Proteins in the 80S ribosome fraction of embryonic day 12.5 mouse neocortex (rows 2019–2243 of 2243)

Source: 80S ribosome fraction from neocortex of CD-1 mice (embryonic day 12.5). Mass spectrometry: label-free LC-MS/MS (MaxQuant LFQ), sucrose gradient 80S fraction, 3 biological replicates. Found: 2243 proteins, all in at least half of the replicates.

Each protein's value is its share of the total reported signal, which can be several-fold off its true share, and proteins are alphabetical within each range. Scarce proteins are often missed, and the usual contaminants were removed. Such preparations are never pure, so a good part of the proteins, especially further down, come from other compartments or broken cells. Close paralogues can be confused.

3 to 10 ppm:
Abcb6 ATP-binding cassette sub-family B member 6 [known location: cell membrane and mitochondrion]
Abcb7 Iron-sulfur clusters transporter ABCB7, mitochondrial [known location: mitochondrion]
Acox3 Peroxisomal acyl-coenzyme A oxidase 3 [known location: peroxisome]
Agap3 Arf-GAP with GTPase, ANK repeat and PH domain-containing protein 3 [known location: cytoplasm]
Ahnak AHNAK nucleoprotein
Akap12 A-kinase anchor protein 12 [known location: cytoplasm and cytoskeleton]
Alpl Alkaline phosphatase, tissue-nonspecific isozyme [known location: cell membrane and extracellular vesicle membrane]
Ankrd46 Ankyrin repeat domain-containing protein 46 [known location: membrane]
Ano8 Anoctamin-8 [known location: cell membrane]
Apmap Adipocyte plasma membrane-associated protein [known location: membrane]
Arl6ip5 PRA1 family protein 3 [known location: endoplasmic reticulum and cell membrane]
Arpc5l Actin-related protein 2/3 complex subunit 5-like protein [known location: cytoplasm and cytoskeleton]
Atl2 Atlastin-2 [known location: endoplasmic reticulum]
Atp1b1 Sodium/potassium-transporting ATPase subunit beta-1 [known location: cell membrane and apical cell membrane]
Atp1b2 Sodium/potassium-transporting ATPase subunit beta-2 [known location: cell membrane]
Atp8a1 Phospholipid-transporting ATPase IA [known location: cytoplasmic vesicle and secretory vesicle]
Bdh1 D-beta-hydroxybutyrate dehydrogenase, mitochondrial [known location: mitochondrion]
Btbd9 BTB/POZ domain-containing protein 9
Cachd1 VWFA and cache domain-containing protein 1 [known location: membrane]
Cadm2 Cell adhesion molecule 2 [known location: cell membrane and synapse]
Cadm3 Cell adhesion molecule 3 [known location: cell membrane and cell junction]
Camk2a Calcium/calmodulin-dependent protein kinase type II subunit alpha [known location: cytoplasm and synapse]
Casd1 N-acetylneuraminate (7)9-O-acetyltransferase [known location: Golgi]
Ccdc167 Coiled-coil domain-containing protein 167 [known location: membrane]
Ccnc Cyclin-C [known location: nucleus]
Cd276 CD276 antigen [known location: membrane]
Cdh11 Cadherin-11 [known location: cell membrane]
Cdk5 Cyclin-dependent kinase 5 [known location: nucleus and cytoplasm]
Celsr3 Cadherin EGF LAG seven-pass G-type receptor 3
Cep97 Centrosomal protein of 97 kDa [known location: cytoplasm and cytoskeleton]
Cfl2 Cofilin-2 [known location: nucleus and cytoplasm]
Chd7 Chromodomain-helicase-DNA-binding protein 7 [known location: nucleus]
Chst2 Carbohydrate sulfotransferase 2 [known location: Golgi]
Clcn3 H(+)/Cl(-) exchange transporter 3 [known location: cytoplasmic vesicle and secretory vesicle membrane]
Cnnm3 Metal transporter CNNM3 [known location: cell membrane]
Cnot8 CCR4-NOT transcription complex subunit 8 [known location: cytoplasm and nucleus]
Cntn1 Contactin-1 [known location: cell membrane]
Cog2 Conserved oligomeric Golgi complex subunit 2 [known location: Golgi]
Ctbp2 C-terminal-binding protein 2 [known location: nucleus and synapse]
Ctsa Lysosomal protective protein [known location: lysosome]
Cyth2 Cytohesin-2 [known location: cell membrane and cytoplasm]
Daam1 Disheveled-associated activator of morphogenesis 1 [known location: cytoplasm and cytoskeleton]
Dgke Diacylglycerol kinase epsilon [known location: membrane and cytoplasm]
Dhrs13 Dehydrogenase/reductase SDR family member 13 [known location: secreted]
Dnajb1 DnaJ homolog subfamily B member 1 [known location: cytoplasm and nucleus]
Dnajc21 DnaJ homolog subfamily C member 21 [known location: cytoplasm and nucleus]
Dnajc9 DnaJ homolog subfamily C member 9 [known location: nucleus and cytoplasm]
Dolpp1 Dolichyldiphosphatase 1 [known location: endoplasmic reticulum]
Dop1a Protein DOP1A [known location: Golgi]
Dpysl4 Dihydropyrimidinase-related protein 4 [known location: cytoplasm]
Dst Dystonin [known location: cytoplasm and cytoskeleton]
Dync1i1 Cytoplasmic dynein 1 intermediate chain 1 [known location: cytoplasm and chromosome]
Eif2ak3 Eukaryotic translation initiation factor 2-alpha kinase 3 [known location: endoplasmic reticulum]
Eif2s3y Eukaryotic translation initiation factor 2 subunit 3, Y-linked
Emb Embigin [known location: cell membrane and synapse]
Epha3 Ephrin type-A receptor 3 [known location: cell membrane and secreted]
Erc2 ERC protein 2 [known location: cytoplasm and synapse]
Exd2 Exonuclease 3'-5' domain-containing protein 2 [known location: mitochondrion and nucleus]
Ezh2 Histone-lysine N-methyltransferase EZH2 [known location: nucleus and chromosome]
Fam76b Protein FAM76B [known location: nucleus]
Fdft1 Squalene synthase [known location: endoplasmic reticulum]
Fras1 Extracellular matrix organizing protein FRAS1 [known location: cell membrane]
Fry Protein furry homolog [known location: cytoplasm and cytoskeleton]
G6pc3 Glucose-6-phosphatase 3 [known location: endoplasmic reticulum]
Gas1 Growth arrest-specific protein 1 [known location: cell membrane]
Ghitm Growth hormone-inducible transmembrane protein [known location: mitochondrion]
Gnaz Guanine nucleotide-binding protein G(z) subunit alpha [known location: membrane]
Golga7 Golgin subfamily A member 7 [known location: Golgi]
Gprin1 G protein-regulated inducer of neurite outgrowth 1 [known location: cell membrane and cell projection]
Grin2b Glutamate receptor ionotropic, NMDA 2B [known location: cell membrane and postsynaptic cell membrane]
Grm5 Metabotropic glutamate receptor 5 [known location: cell membrane]
Gse1 Genetic suppressor element 1
Gtpbp1 GTP-binding protein 1 [known location: cytoplasm]
Hbb-bs Beta-globin
Hmg20a High mobility group protein 20A [known location: nucleus]
Hnrnpa2b1 Heterogeneous nuclear ribonucleoproteins A2/B1 [known location: nucleus and nucleoplasm]
Hnrnpa3 Heterogeneous nuclear ribonucleoprotein A3 [known location: nucleus]
Idh1 Isocitrate dehydrogenase [NADP] cytoplasmic [known location: cytoplasm and cytosol]
Ighmbp2 DNA-binding protein SMUBP-2 [known location: nucleus and cytoplasm]
Isy1 Pre-mRNA-splicing factor ISY1 homolog [known location: nucleus]
Itfg1 T-cell immunomodulatory protein [known location: secreted and membrane]
L1cam Neural cell adhesion molecule L1 [known location: cell membrane and cell projection]
Lamc1 Laminin subunit gamma-1 [known location: secreted and extracellular space]
Lemd2 LEM domain-containing protein 2 [known location: nucleus and cytoplasm]
Lmf1 Lipase maturation factor 1 [known location: endoplasmic reticulum]
Lrp4 Low-density lipoprotein receptor-related protein 4 [known location: cell membrane]
Lss Lanosterol synthase [known location: endoplasmic reticulum]
Luc7l3 Luc7-like protein 3 [known location: nucleus]
Man1a2 Mannosyl-oligosaccharide 1,2-alpha-mannosidase IB [known location: Golgi]
Man2a2 Alpha-mannosidase 2x [known location: Golgi]
Med20 Mediator of RNA polymerase II transcription subunit 20 [known location: nucleus]
Med25 Mediator of RNA polymerase II transcription subunit 25 [known location: nucleus]
Mfn1 Mitofusin-1 [known location: mitochondrion]
Mia3 Transport and Golgi organization protein 1 homolog [known location: endoplasmic reticulum]
Mki67 Proliferation marker protein Ki-67 [known location: chromosome and nucleus]
Mms19 MMS19 nucleotide excision repair protein homolog [known location: nucleus and cytoplasm]
Mphosph6 M-phase phosphoprotein 6 [known location: nucleus and nucleolus]
Mrc2 C-type mannose receptor 2 [known location: membrane]
Myl12a Myosin, light chain 12A, regulatory, non-sarcomeric
Nbea Neurobeachin [known location: membrane and endomembrane system]
Ncapg2 Condensin-2 complex subunit G2 [known location: nucleus]
Ndrg3 Protein NDRG3
Nfib Nuclear factor 1 B-type [known location: nucleus]
Nfx1 Transcriptional repressor NF-X1 [known location: nucleus]
Nifk MKI67 FHA domain-interacting nucleolar phosphoprotein [known location: nucleus and nucleolus]
Nktr NK-tumor recognition protein [known location: cell membrane]
Notch2 Neurogenic locus notch homolog protein 2 [known location: cell membrane and nucleus]
Npepps Puromycin-sensitive aminopeptidase [known location: cytoplasm and cytosol]
Nrxn1 Neurexin-1 [known location: presynaptic cell membrane]
Nsg2 Neuronal vesicle trafficking-associated protein 2 [known location: membrane and Golgi]
Nup205 Nucleoporin 205
Nup50 Nuclear pore complex protein Nup50 [known location: nucleus and nuclear pore complex]
Nynrin Protein NYNRIN [known location: membrane]
Ogfod3 2-oxoglutarate and iron-dependent oxygenase domain-containing protein 3 [known location: membrane]
Pacc1 Proton-activated chloride channel [known location: cell membrane]
Pcdh19 Protocadherin-19 [known location: cell membrane]
Pcyox1 Prenylcysteine oxidase 1 [known location: lysosome]
Pcyox1l Prenylcysteine oxidase 1-like [known location: secreted]
Pgd 6-phosphogluconate dehydrogenase, decarboxylating [known location: cytoplasm]
Pgk1 Phosphoglycerate kinase 1 [known location: cytoplasm and cytosol]
Phkb Phosphorylase b kinase regulatory subunit beta [known location: cell membrane]
Pigg Phosphatidylinositol glycan anchor biosynthesis, class G
Pkd2 Polycystin-2 [known location: cell projection and cilium membrane]
Plekho1 Pleckstrin homology domain-containing family O member 1 [known location: cell membrane and nucleus]
Plxna3 Plexin-A3 [known location: cell membrane]
Polr3f DNA-directed RNA polymerase III subunit RPC6 [known location: nucleus]
Ppp3ca Protein phosphatase 3 catalytic subunit alpha [known location: cytoplasm and cell membrane]
Prim2 DNA primase large subunit
Prkcsh Glucosidase 2 subunit beta [known location: endoplasmic reticulum]
Prph Peripherin [known location: cytoplasm and cytoskeleton]
Psmg2 Proteasome assembly chaperone 2 [known location: nucleus]
Ptprd Receptor-type tyrosine-protein phosphatase delta [known location: membrane]
Puf60 Poly(U)-binding-splicing factor PUF60 [known location: nucleus]
Pum1 Pumilio homolog 1 [known location: cytoplasm and p-body]
Q9CYS6 Uncharacterized protein C2orf72 homolog
Rab2b Ras-related protein Rab-2B [known location: cell membrane and endoplasmic reticulum]
Rab31 Ras-related protein Rab-31 [known location: early endosome and Golgi]
Rab33a Ras-related protein Rab-33A [known location: cell membrane]
Rab5b Ras-related protein Rab-5B [known location: cell membrane and early endosome membrane]
Rab9a Ras-related protein Rab-9A [known location: cell membrane and endoplasmic reticulum]
Ranbp6 Ran-binding protein 6 [known location: cytoplasm and nucleus]
Rcor1 REST corepressor 1 [known location: nucleus]
Robo2 Roundabout homolog 2 [known location: membrane]
Rpl7l1 Large ribosomal subunit protein uL30-like 1
Rpusd4 Pseudouridylate synthase RPUSD4, mitochondrial [known location: mitochondrion and nucleus]
Rras2 Ras-related protein R-Ras2 [known location: cell membrane and Golgi]
Scpep1 Retinoid-inducible serine carboxypeptidase [known location: secreted]
Selenoi Ethanolaminephosphotransferase 1 [known location: endoplasmic reticulum]
Sfpq Splicing factor, proline- and glutamine-rich [known location: nucleus and cytoplasm]
Sirpa Tyrosine-protein phosphatase non-receptor type substrate 1 [known location: membrane]
Slc12a4 Solute carrier family 12 member 4 [known location: cell membrane]
Slc27a1 Long-chain fatty acid transport protein 1 [known location: cell membrane and mitochondrion]
Slc30a1 Proton-coupled zinc antiporter SLC30A1 [known location: cell membrane and basolateral cell membrane]
Slc35b1 Solute carrier family 35 member B1 [known location: endoplasmic reticulum]
Smg7 Nonsense-mediated mRNA decay factor SMG7 [known location: cytoplasm and nucleus]
Son Protein SON [known location: nucleus]
Sorl1 Sortilin-related receptor [known location: Golgi and endosome membrane]
Srgap3 SLIT-ROBO Rho GTPase-activating protein 3
Stx5 Syntaxin-5 [known location: endoplasmic reticulum and Golgi]
Stxbp3 Syntaxin-binding protein 3 [known location: cytoplasm and cytosol]
Syt1 Synaptotagmin-1 [known location: cytoplasmic vesicle and secretory vesicle membrane]
Taf4 TATA-box binding protein associated factor 4
Tamm41 Phosphatidate cytidylyltransferase, mitochondrial [known location: mitochondrion]
Tenm2 Teneurin-2 [known location: cell membrane and presynaptic cell membrane]
Thrap3 Thyroid hormone receptor-associated protein 3 [known location: nucleus and nucleoplasm]
Timm17b Mitochondrial import inner membrane translocase subunit Tim17-B [known location: mitochondrion]
Timm44 Mitochondrial import inner membrane translocase subunit TIM44 [known location: mitochondrion]
Tmem120a Transmembrane protein 120A [known location: cell membrane and nucleus]
Tmem132a Transmembrane protein 132A [known location: Golgi and endoplasmic reticulum]
Tnr Tenascin-R [known location: secreted and extracellular space]
Trappc1 Trafficking protein particle complex subunit 1 [known location: Golgi and endoplasmic reticulum]
Trappc11 Trafficking protein particle complex subunit 11 [known location: Golgi]
Trappc2b Trafficking protein particle complex 2B
Trappc9 Trafficking protein particle complex subunit 9 [known location: Golgi and endoplasmic reticulum]
Tsc1 Hamartin [known location: lysosome and cytoplasm]
Tsg101 Tumor susceptibility gene 101 protein [known location: cytoplasm and early endosome membrane]
Uchl1 Ubiquitin carboxyl-terminal hydrolase isozyme L1 [known location: cytoplasm and endoplasmic reticulum]
Ugcg Ceramide glucosyltransferase [known location: Golgi]
Usp5 Ubiquitin carboxyl-terminal hydrolase 5 [known location: cytoplasm and stress granule]
Utp18 U3 small nucleolar RNA-associated protein 18 homolog [known location: nucleus and nucleolus]
Uxs1 UDP-glucuronic acid decarboxylase 1 [known location: Golgi]
Vma21 Vacuolar ATPase assembly integral membrane protein Vma21 [known location: endoplasmic reticulum and cytoplasmic vesicle]
Vps45 Vacuolar protein sorting-associated protein 45 [known location: Golgi and endosome membrane]
Wdr59 GATOR2 complex protein WDR59 [known location: lysosome]
Wdr7 WD repeat-containing protein 7
Xxylt1 Xyloside xylosyltransferase 1 [known location: endoplasmic reticulum]
Ythdf2 YTH domain-containing family protein 2 [known location: cytoplasm and cytosol]
Zc3h4 Zinc finger CCCH domain-containing protein 4 [known location: chromosome]
Zfp266 Zinc finger protein 266
Znf318 Zinc finger protein 318 [known location: nucleus]
Znf593 Zinc finger protein 593 [known location: nucleus and nucleolus]

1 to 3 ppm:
Cbx3 Chromobox protein homolog 3 [known location: nucleus]
Ctbp1 C-terminal-binding protein 1 [known location: cytoplasm and nucleus]
Dmxl2 DmX-like protein 2 [known location: cytoplasmic vesicle and secretory vesicle]
Dstn Destrin
Fdps Farnesyl pyrophosphate synthase [known location: cytoplasm]
Flnb Filamin-B [known location: cytoplasm and cell cortex]
Grb2 Growth factor receptor-bound protein 2 [known location: nucleus and cytoplasm]
Grm3 Metabotropic glutamate receptor 3 [known location: cell membrane]
Hcfc1 Host cell factor 1 [known location: nucleus and cytoplasm]
Ipo4 Importin-4 [known location: cytoplasm and nucleus]
Iqgap1 Ras GTPase-activating-like protein IQGAP1 [known location: cell membrane and nucleus]
Jakmip1 Janus kinase and microtubule interacting protein 1
Kctd12 BTB/POZ domain-containing protein KCTD12 [known location: presynaptic cell membrane and postsynaptic cell membrane]
Lmtk3 Serine/threonine-protein kinase LMTK3 [known location: membrane and cell projection]
Mapre1 Microtubule-associated protein RP/EB family member 1 [known location: cytoplasm and cytoskeleton]
Mms22l Protein MMS22-like [known location: nucleus and chromosome]
Naa15 N-alpha-acetyltransferase 15, NatA auxiliary subunit [known location: cytoplasm and nucleus]
Nrdc Nardilysin [known location: mitochondrion and cell projection]
Nup98 Nuclear pore complex protein Nup98-Nup96 [known location: nucleus and nuclear pore complex]
Ptbp2 Polypyrimidine tract-binding protein 2 [known location: nucleus]
Rcc2 Protein RCC2 [known location: nucleus and nucleolus]
Rdx Radixin [known location: cell membrane and cytoplasm]
Rpa1 Replication protein A 70 kDa DNA-binding subunit [known location: nucleus and pml body]
Sec24b SEC24 homolog B, COPII coat complex component
Snap47 Synaptosomal-associated protein 47 [known location: endomembrane system and cytoplasm]
Stim1 Stromal interaction molecule 1 [known location: cell membrane and endoplasmic reticulum]
Taldo1 Transaldolase [known location: nucleus and cytoplasm]
Tnpo3 Transportin-3 [known location: nucleus and cytoplasm]
Tufm Elongation factor Tu, mitochondrial [known location: mitochondrion]
Txnl1 Thioredoxin-like protein 1 [known location: cytoplasm and nucleus]

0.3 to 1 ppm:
Nono Non-POU domain-containing octamer-binding protein [known location: nucleus and nucleolus]
Pdia6 Protein disulfide-isomerase A6 [known location: endoplasmic reticulum and cell membrane]
Ppp1r7 Protein phosphatase 1 regulatory subunit 7 [known location: nucleus]
Prdx6 Peroxiredoxin-6